## EXOSC7 (Ribosomal RNA-processing protein 42) in Sus scrofa

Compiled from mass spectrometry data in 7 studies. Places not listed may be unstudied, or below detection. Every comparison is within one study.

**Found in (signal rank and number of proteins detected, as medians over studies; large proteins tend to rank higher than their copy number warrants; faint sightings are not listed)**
• peripheral blood mononuclear cells | #1800 of 2800 (1 study)
• pancreatic ductal organoids | #3500 of 8300 (1 study)
• granulosa cells | #2700 of 4300 (1 study)
• endometrium | #3100 of 5100 (1 study)
• pancreas | #3800 of 6900 (1 study)
• lung | #3900 of 6100 (1 study)
• anterior pituitary cells | #4400 of 6400 (1 study)